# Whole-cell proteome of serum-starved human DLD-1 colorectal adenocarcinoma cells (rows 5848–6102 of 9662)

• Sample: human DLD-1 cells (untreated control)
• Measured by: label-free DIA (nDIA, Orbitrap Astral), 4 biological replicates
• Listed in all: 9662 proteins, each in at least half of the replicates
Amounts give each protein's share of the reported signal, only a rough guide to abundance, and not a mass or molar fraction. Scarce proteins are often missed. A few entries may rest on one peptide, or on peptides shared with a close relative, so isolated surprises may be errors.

Rank,Symbol,Protein,Amount (ppm),Found in
5848,YY2,Transcription factor YY2,11,3/4
5849,BRD9,Bromodomain-containing protein 9,11,4/4
5850,WRAP53,Telomerase Cajal body protein 1,11,4/4
5851,ZDHHC3,Palmitoyltransferase ZDHHC3,11,4/4
5852,E2F4,Transcription factor E2F4,11,4/4
5853,COX16,"Cytochrome c oxidase assembly protein COX16 homolog, mitochondrial",11,4/4
5854,ACOT11,Acyl-coenzyme A thioesterase 11,11,4/4
5855,PHKB,Phosphorylase b kinase regulatory subunit beta,11,4/4
5856,SAV1,Protein salvador homolog 1,11,4/4
5857,NSRP1,Nuclear speckle splicing regulatory protein 1,11,4/4
5858,INPP4A,Inositol polyphosphate-4-phosphatase type I A,11,4/4
5859,GALC,Galactocerebrosidase,11,4/4
5860,NFKBIE,NF-kappa-B inhibitor epsilon,11,4/4
5861,TRIM3,Tripartite motif-containing protein 3,11,4/4
5862,MED19,Mediator of RNA polymerase II transcription subunit 19,11,4/4
5863,TRMT10A,tRNA methyltransferase 10 homolog A,11,4/4
5864,ERCC1,DNA excision repair protein ERCC-1,11,4/4
5865,RBCK1,RanBP-type and C3HC4-type zinc finger-containing protein 1,11,4/4
5866,GTPBP8,GTP-binding protein 8,11,4/4
5867,HNF4A,Hepatocyte nuclear factor 4-alpha,11,4/4
5868,ZNF830,Zinc finger protein 830,11,4/4
5869,PRKRIP1,PRKR-interacting protein 1,11,4/4
5870,CHMP4C,Charged multivesicular body protein 4c,11,4/4
5871,RECQL4,ATP-dependent DNA helicase Q4,11,4/4
5872,GCFC2,Intron Large complex component GCFC2,11,4/4
5873,OFD1,Centriole and centriolar satellite protein OFD1,11,4/4
5874,CRLF3,Cytokine receptor-like factor 3,11,4/4
5875,MPZL1,Myelin protein zero-like protein 1,11,4/4
5876,HPS3,BLOC-2 complex member HPS3,11,4/4
5877,FBLIM1,Filamin-binding LIM protein 1,11,4/4
5878,ARID4B,AT-rich interactive domain-containing protein 4B,11,4/4
5879,RC3H1,Roquin-1,11,4/4
5880,ADCY6,Adenylate cyclase type 6,11,4/4
5881,TSPAN9,Tetraspanin-9,11,4/4
5882,AHCYL2,Adenosylhomocysteinase 3,11,4/4
5883,PCDH10,Protocadherin-10,11,3/4
5884,NCOA7,Nuclear receptor coactivator 7,11,4/4
5885,PPP1R3D,Protein phosphatase 1 regulatory subunit 3D,11,4/4
5886,SLC27A1,Long-chain fatty acid transport protein 1,11,4/4
5887,FAM111A,Serine protease FAM111A,11,4/4
5888,USP6NL,USP6 N-terminal-like protein,11,4/4
5889,TESC,Calcineurin B homologous protein 3,11,4/4
5890,SNX30,Sorting nexin-30,11,4/4
5891,TNFRSF10A,Tumor necrosis factor receptor superfamily member 10A,11,4/4
5892,SULT1A3/SULT1A4,Sulfotransferase 1A3,11,4/4
5893,CLDND1,Claudin domain-containing protein 1,11,4/4
5894,TRIM5,Tripartite motif-containing protein 5,11,4/4
5895,PLEKHA1,Pleckstrin homology domain-containing family A member 1,11,4/4
5896,DPP8,Dipeptidyl peptidase 8,11,4/4
5897,MID1IP1,Mid1-interacting protein 1,11,4/4
5898,BRD3,Bromodomain-containing protein 3,11,4/4
5899,WWC3,Protein WWC3,11,4/4
5900,CNIH1,Protein cornichon homolog 1,11,4/4
5901,TRIT1,tRNA dimethylallyltransferase,11,4/4
5902,EXOG,"Nuclease EXOG, mitochondrial",11,4/4
5903,DPH6,Diphthine--ammonia ligase,11,4/4
5904,BIN3,Bridging integrator 3,11,4/4
5905,ZNF644,Zinc finger protein 644,11,4/4
5906,ZFAND6,AN1-type zinc finger protein 6,11,4/4
5907,GAS6,Growth arrest-specific protein 6,11,4/4
5908,TMEM181,Transmembrane protein 181,11,4/4
5909,ARHGAP27,Rho GTPase-activating protein 27,11,4/4
5910,YIPF1,Protein YIPF1,11,4/4
5911,PTAR1,Protein prenyltransferase alpha subunit repeat-containing protein 1,11,4/4
5912,MND1,Meiotic nuclear division protein 1 homolog,11,4/4
5913,NHSL1,NHS-like protein 1,11,4/4
5914,AMACR,Alpha-methylacyl-CoA racemase,11,4/4
5915,TRIB3,Tribbles homolog 3,11,4/4
5916,TGFB2,Transforming growth factor beta-2 proprotein,11,4/4
5917,GBP2,Guanylate-binding protein 2,11,4/4
5918,MTMR9,Myotubularin-related protein 9,11,4/4
5919,DPY19L4,Probable C-mannosyltransferase DPY19L4,11,4/4
5920,GPN3,GPN-loop GTPase 3,11,4/4
5921,FAM98C,Protein FAM98C,11,4/4
5922,FNDC3B,Fibronectin type III domain-containing protein 3B,11,4/4
5923,INPP5B,"Type II inositol 1,4,5-trisphosphate 5-phosphatase",11,4/4
5924,CDYL,Chromodomain Y-like protein,11,4/4
5925,TRPM4,Transient receptor potential cation channel subfamily M member 4,11,4/4
5926,SMARCAL1,SWI/SNF-related matrix-associated actin-dependent regulator of chromatin subfamily A-like protein 1,11,4/4
5927,CRELD2,Protein disulfide isomerase CRELD2,11,4/4
5928,EDRF1,Erythroid differentiation-related factor 1,11,4/4
5929,DFFB,DNA fragmentation factor subunit beta,11,4/4
5930,HJURP,Holliday junction recognition protein,11,4/4
5931,PDSS2,All trans-polyprenyl-diphosphate synthase PDSS2,11,4/4
5932,LRCH4,Leucine-rich repeat and calponin homology domain-containing protein 4,11,4/4
5933,CTDSP1,Carboxy-terminal domain RNA polymerase II polypeptide A small phosphatase 1,11,4/4
5934,NME6,Nucleoside diphosphate kinase 6,11,4/4
5935,PEX5,Peroxisomal targeting signal 1 receptor,11,4/4
5936,POP5,Ribonuclease P/MRP protein subunit POP5,11,4/4
5937,POMGNT2,"Protein O-linked-mannose beta-1,4-N-acetylglucosaminyltransferase 2",11,4/4
5938,PRKCB,Protein kinase C beta type,11,4/4
5939,TUBGCP6,Gamma-tubulin complex component 6,11,4/4
5940,DNAJB14,DnaJ homolog subfamily B member 14,11,4/4
5941,SLMAP,Sarcolemmal membrane-associated protein,11,4/4
5942,DENND10,DENN domain-containing protein 10,11,4/4
5943,KRT10,"Keratin, type I cytoskeletal 10",11,4/4
5944,SYTL2,Synaptotagmin-like protein 2,11,4/4
5945,SLC25A31,ADP/ATP translocase 4,11,4/4
5946,LAMB2,Laminin subunit beta-2,11,4/4
5947,MTUS1,Microtubule-associated tumor suppressor 1,11,4/4
5948,PDPK1,3-phosphoinositide-dependent protein kinase 1,11,4/4
5949,CEP290,Centrosomal protein of 290 kDa,11,4/4
5950,GMPR,GMP reductase 1,11,4/4
5951,ZFC3H1,Zinc finger C3H1 domain-containing protein,11,4/4
5952,MSL2,E3 ubiquitin-protein ligase MSL2,11,4/4
5953,TAF4,Transcription initiation factor TFIID subunit 4,11,4/4
5954,TANGO6,Transport and Golgi organization protein 6 homolog,11,4/4
5955,KCMF1,E3 ubiquitin-protein ligase KCMF1,11,4/4
5956,RMDN2,Regulator of microtubule dynamics protein 2,11,4/4
5957,SMIM12,Small integral membrane protein 12,11,4/4
5958,NCS1,Neuronal calcium sensor 1,11,4/4
5959,NAT1,Arylamine N-acetyltransferase 1,11,4/4
5960,B3GNT3,"N-acetyllactosaminide beta-1,3-N-acetylglucosaminyltransferase 3",11,4/4
5961,KCTD9,BTB/POZ domain-containing protein KCTD9,11,4/4
5962,TOR3A,Torsin-3A,11,4/4
5963,PXMP4,Peroxisomal membrane protein 4,11,4/4
5964,ANAPC16,Anaphase-promoting complex subunit 16,11,4/4
5965,PITPNC1,Cytoplasmic phosphatidylinositol transfer protein 1,11,4/4
5966,DNAAF2,Protein kintoun,11,4/4
5967,DEDD,Death effector domain-containing protein,11,4/4
5968,NHS,Actin remodeling regulator NHS,11,4/4
5969,SETD2,Histone-lysine N-methyltransferase SETD2,11,4/4
5970,SDSL,Serine dehydratase-like,11,4/4
5971,PPCDC,Phosphopantothenoylcysteine decarboxylase,11,4/4
5972,CENPQ,Centromere protein Q,11,4/4
5973,TAF6L,TAF6-like RNA polymerase II p300/CBP-associated factor-associated factor 65 kDa subunit 6L,11,4/4
5974,TCTN3,Tectonic-3,11,4/4
5975,EOGT,EGF domain-specific O-linked N-acetylglucosamine transferase,11,4/4
5976,SNX14,Sorting nexin-14,11,4/4
5977,PRR14,Proline-rich protein 14,11,4/4
5978,TTPAL,Alpha-tocopherol transfer protein-like,11,4/4
5979,ZMAT2,Zinc finger matrin-type protein 2,11,4/4
5980,DAAM1,Disheveled-associated activator of morphogenesis 1,11,4/4
5981,UBE2L6,Ubiquitin/ISG15-conjugating enzyme E2 L6,11,4/4
5982,GUF1,"Translation factor GUF1, mitochondrial",11,4/4
5983,TBC1D9,TBC1 domain family member 9,11,4/4
5984,ERCC6,DNA excision repair protein ERCC-6,11,4/4
5985,SELENON,Selenoprotein N,11,4/4
5986,BORCS6,BLOC-1-related complex subunit 6,11,4/4
5987,YOD1,Ubiquitin thioesterase OTU1,11,4/4
5988,TMEM177,Transmembrane protein 177,11,4/4
5989,RLF,Zinc finger protein Rlf,11,4/4
5990,DGKD,Diacylglycerol kinase delta,11,4/4
5991,SLC20A1,Sodium-dependent phosphate transporter 1,11,4/4
5992,RUFY3,Protein RUFY3,11,4/4
5993,DAXX,Death domain-associated protein 6,11,4/4
5994,GPS2,G protein pathway suppressor 2,11,4/4
5995,KAT14,Cysteine-rich protein 2-binding protein,11,4/4
5996,SLC6A8,Sodium- and chloride-dependent creatine transporter 1,11,4/4
5997,DDX59,Probable ATP-dependent RNA helicase DDX59,11,4/4
5998,VPS41,Vacuolar protein sorting-associated protein 41 homolog,11,4/4
5999,SCML2,Sex comb on midleg-like protein 2,11,4/4
6000,VARS2,"Valine--tRNA ligase, mitochondrial",11,4/4
6001,MMACHC,Cyanocobalamin reductase / alkylcobalamin dealkylase,11,4/4
6002,PIK3C2B,Phosphatidylinositol 4-phosphate 3-kinase C2 domain-containing subunit beta,11,4/4
6003,ABTB3,Ankyrin repeat- and BTB/POZ domain-containing protein 3,11,4/4
6004,CHPF,Chondroitin sulfate synthase 2,11,4/4
6005,HOXA13,Homeobox protein Hox-A13,11,4/4
6006,PRPS1,Ribose-phosphate pyrophosphokinase 1,11,4/4
6007,ISG20L2,Interferon-stimulated 20 kDa exonuclease-like 2,11,4/4
6008,RBFA,"Putative ribosome-binding factor A, mitochondrial",11,4/4
6009,SLC25A44,Solute carrier family 25 member 44,11,4/4
6010,POMGNT1,"Protein O-linked-mannose beta-1,2-N-acetylglucosaminyltransferase 1",11,4/4
6011,VIL1,Villin-1,11,4/4
6012,DNA2,DNA replication ATP-dependent helicase/nuclease DNA2,11,4/4
6013,DNMT3A,DNA (cytosine-5)-methyltransferase 3A,11,4/4
6014,SNX11,Sorting nexin-11,11,4/4
6015,BLOC1S5,Biogenesis of lysosome-related organelles complex 1 subunit 5,11,4/4
6016,SH3D19,SH3 domain-containing protein 19,11,4/4
6017,CDKN2AIPNL,CDKN2AIP N-terminal-like protein,11,4/4
6018,OSBPL2,Oxysterol-binding protein-related protein 2,11,4/4
6019,CIAO3,Cytosolic iron-sulfur assembly component 3,10,4/4
6020,SMG5,Nonsense-mediated mRNA decay factor SMG5,10,4/4
6021,BBS7,BBSome complex member BBS7,10,4/4
6022,CASKIN2,Caskin-2,10,4/4
6023,ERCC4,DNA repair endonuclease XPF,10,4/4
6024,KDM5D,Lysine-specific demethylase 5D,10,4/4
6025,HDAC8,Histone deacetylase 8,10,4/4
6026,TUBG2,Tubulin gamma-2 chain,10,4/4
6027,FHIP2B,FHF complex subunit HOOK-interacting protein 2B,10,4/4
6028,PTPN3,Tyrosine-protein phosphatase non-receptor type 3,10,4/4
6029,SMCR8,Guanine nucleotide exchange protein SMCR8,10,4/4
6030,SEZ6L2,Seizure 6-like protein 2,10,4/4
6031,PADI1,Protein-arginine deiminase type-1,10,4/4
6032,AIRIM,AFG2-interacting ribosome maturation factor,10,4/4
6033,CYSRT1,Cysteine-rich tail protein 1,10,4/4
6034,WDR37,WD repeat-containing protein 37,10,4/4
6035,UIMC1,BRCA1-A complex subunit RAP80,10,4/4
6036,ZNF574,Zinc finger protein 574,10,4/4
6037,MTX3,Metaxin-3,10,4/4
6038,TTC39B,Tetratricopeptide repeat protein 39B,10,4/4
6039,POLR3G,DNA-directed RNA polymerase III subunit RPC7,10,4/4
6040,DNAJC5,DnaJ homolog subfamily C member 5,10,4/4
6041,SELENOO,"Protein adenylyltransferase SelO, mitochondrial",10,4/4
6042,BCL2L12,Bcl-2-like protein 12,10,4/4
6043,BORCS7,BLOC-1-related complex subunit 7,10,4/4
6044,EYS,Protein eyes shut homolog,10,4/4
6045,MPP1,55 kDa erythrocyte membrane protein,10,4/4
6046,FBP2,"Fructose-1,6-bisphosphatase isozyme 2",10,4/4
6047,MOB3C,MOB kinase activator 3C,10,3/4
6048,SNTG1,Gamma-1-syntrophin,10,4/4
6049,MBD4,Methyl-CpG-binding domain protein 4,10,4/4
6050,MPC1,Mitochondrial pyruvate carrier 1,10,4/4
6051,AP4E1,AP-4 complex subunit epsilon-1,10,4/4
6052,PPFIA2,Liprin-alpha-2,10,3/4
6053,GDAP2,Ganglioside-induced differentiation-associated protein 2,10,4/4
6054,ZFYVE26,Zinc finger FYVE domain-containing protein 26,10,4/4
6055,PPP1R12B,Protein phosphatase 1 regulatory subunit 12B,10,4/4
6056,MSRA,Mitochondrial peptide methionine sulfoxide reductase,10,4/4
6057,KDM4B,Lysine-specific demethylase 4B,10,4/4
6058,ARL6,ADP-ribosylation factor-like protein 6,10,4/4
6059,GNB1L,Guanine nucleotide-binding protein subunit beta-like protein 1,10,4/4
6060,CLSPN,Claspin,10,4/4
6061,PMM1,Phosphomannomutase 1,10,4/4
6062,FBRSL1,Fibrosin-1-like protein,10,4/4
6063,TNK1,Non-receptor tyrosine-protein kinase TNK1,10,4/4
6064,SH3BP2,SH3 domain-binding protein 2,10,4/4
6065,METTL21A,Protein N-lysine methyltransferase METTL21A,10,4/4
6066,TCIRG1,V-type proton ATPase 116 kDa subunit a 3,10,4/4
6067,ZMYM1,Zinc finger MYM-type protein 1,10,4/4
6068,SHARPIN,Sharpin,10,4/4
6069,CEP41,Centrosomal protein of 41 kDa,10,4/4
6070,SIKE1,Suppressor of IKBKE 1,10,4/4
6071,BRCA1,Breast cancer type 1 susceptibility protein,10,4/4
6072,MINK1,Misshapen-like kinase 1,10,4/4
6073,SRGAP1,SLIT-ROBO Rho GTPase-activating protein 1,10,4/4
6074,TAF5,Transcription initiation factor TFIID subunit 5,10,4/4
6075,RPP25,Ribonuclease P protein subunit p25,10,4/4
6076,NRP1,Neuropilin-1,10,4/4
6077,ARVCF,Splicing regulator ARVCF,10,4/4
6078,FBXL15,F-box/LRR-repeat protein 15,10,4/4
6079,IL6ST,Interleukin-6 receptor subunit beta,10,4/4
6080,RCE1,CAAX prenyl protease 2,10,4/4
6081,TEAD3,Transcriptional enhancer factor TEF-5,10,4/4
6082,H2BC20P/H2BC19P,Putative histone H2B type 2-C,10,4/4
6083,THEM4,Acyl-coenzyme A thioesterase THEM4,10,4/4
6084,Mgu,Uroporphyrinogen-III synthase,10,4/4
6085,APC,Adenomatous polyposis coli protein,10,4/4
6086,TMUB2,Transmembrane and ubiquitin-like domain-containing protein 2,10,4/4
6087,CMTM4,CKLF-like MARVEL transmembrane domain-containing protein 4,10,4/4
6088,PTPRJ,Receptor-type tyrosine-protein phosphatase eta,10,4/4
6089,GON4L,GON-4-like protein,10,4/4
6090,CKS1B,Cyclin-dependent kinases regulatory subunit 1,10,4/4
6091,KIRREL1,Kin of IRRE-like protein 1,10,4/4
6092,TUT7,Terminal uridylyltransferase 7,10,4/4
6093,NABP1,SOSS complex subunit B2,10,4/4
6094,HDDC3,"Guanosine-3',5'-bis(diphosphate) 3'-pyrophosphohydrolase MESH1",10,4/4
6095,FKBP7,Peptidyl-prolyl cis-trans isomerase FKBP7,10,4/4
6096,POLG,DNA polymerase subunit gamma-1,10,4/4
6097,DYRK1A,Dual specificity tyrosine-phosphorylation-regulated kinase 1A,10,4/4
6098,HMGN5,High mobility group nucleosome-binding domain-containing protein 5,10,4/4
6099,JMY,Junction-mediating and -regulatory protein,10,4/4
6100,GTPBP2,GTP-binding protein 2,10,4/4
6101,RASAL2,Ras GTPase-activating protein nGAP,10,4/4
6102,HPSE,Heparanase,10,4/4